== Exudate peptides from pork loin stored at 10 °C for 72 hours compared with fresh (Sus scrofa domesticus) ==

Loin steaks from crossbred, castrated male pigs were held at 10 °C for three days, and their drip was compared with drip from freshly cut meat. Peptides below 10 kDa were analysed without enzyme digestion and mapped to their parent proteins. This reveals which muscle proteins are being fragmented into the drip.

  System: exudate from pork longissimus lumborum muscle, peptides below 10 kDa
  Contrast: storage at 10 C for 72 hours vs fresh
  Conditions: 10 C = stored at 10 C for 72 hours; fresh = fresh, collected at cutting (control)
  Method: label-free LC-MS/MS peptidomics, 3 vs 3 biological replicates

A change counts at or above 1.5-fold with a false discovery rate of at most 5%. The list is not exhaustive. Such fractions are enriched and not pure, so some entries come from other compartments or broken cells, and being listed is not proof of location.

Of 96 proteins compared, 15 were higher and 15 lower in “10 C” than in “fresh”.

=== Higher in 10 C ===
  Eukaryotic translation initiation factor 1 (EIF1) [F2Z553]	16×, 3/3 agree
  Phosphorylase kinase (PHKG1) [A0A024BTL2]	6.6×, 3/3 agree
  Phosphoglucomutase 1 (PGM1) [F1S814]	5.4×, 2/2 agree
  CBM20 domain-containing protein (STBD1) [F1RYS9]	4.7×, 3/3 agree
  Eukaryotic translation elongation factor 1 alpha 2 (EEF1A2) [A0A5G2QNU4]	3.8×, 3/3 agree
  SERPIN domain-containing protein (LOC100156325) [A0A287B9R5]	3.6×, 3/3 agree
  Protein phosphatase 1 regulatory subunit 3A (PPP1R3A) [F1SJC2]	3.5×, 3/3 agree
  Desmin (DES) [P02540]	3.3×, 3/3 agree
  Apolipoprotein A-I (APOA1) [P18648]	3×, 3/3 agree
  Heat shock protein beta-1 (HSPB1) [Q5S1U1]	2.9×, 3/3 agree
  Telethonin (TCAP) [A4GR69]	2.8×, 3/3 agree
  Supervillin (SVIL) [A0A286ZU47]	2.3×, 3/3 agree
  Elongation factor 1-alpha (EEF1A1) [A0A288CG57]	2.2×, 3/3 agree

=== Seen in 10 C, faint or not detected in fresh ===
  Phosphorylase b kinase regulatory subunit (PHKA1) [A0A287BNP7]	3/3 replicates
  Glycogen [starch] synthase (GYS1) [A0A287B8F4]	3/3 replicates

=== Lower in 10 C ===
  PDZ and LIM domain 7 (PDLIM7) [A0A287AZ96]	15×, 3/3 agree
  Cytochrome c oxidase subunit NDUFA4 (NDUFA4) [I3LJI1]	8.3×, 2/2 agree
  Alpha-1,4 glucan phosphorylase (PYGM) [A0A5G2QU59]	5×, 3/3 agree
  Myosin light chain, phosphorylatable, fast skeletal muscle (MYLPF) [A0A287A6F0]	4.7×, 3/3 agree
  Glyceraldehyde-3-phosphate dehydrogenase (GAPDH) [P00355]	4.6×, 3/3 agree
  High mobility group nucleosome-binding domain-containing protein 3 (HMGN3) [A0A287AAB5]	4.3×, 3/3 agree
  Troponin I2, fast skeletal type (TNNI2) [A0A287AGJ6]	4.3×, 3/3 agree
  AMP deaminase (AMPD1) [B5SYT7]	4.1×, 3/3 agree
  Perilipin 4 (PLIN4) [A0A287BNJ5]	3.8×, 3/3 agree
  Uncharacterized protein (LDB3) [A0A287AM97]	3.2×, 3/3 agree
  Myoglobin (MB) [P02189]	2.8×, 3/3 agree
  Nebulin (NEB) [F1SHX0]	2.6×, 3/3 agree
  Hemoglobin subunit alpha (HBA) [P01965]	2.4×, 3/3 agree
  Glycogenin 1 (GYG1) [F1SKC4]	2.4×, 3/3 agree
  Myomesin 1 (MYOM1) [A0A5G2QUK3]	1.9×, 3/3 agree

Several proteins of glycogen metabolism contribute more peptides after storage: phosphorylase kinase subunits, phosphoglucomutase 1, STBD1 and PPP1R3A, with glycogen synthase detected only in stored drip. Fragments of PDLIM7, GAPDH and muscle glycogen phosphorylase decline.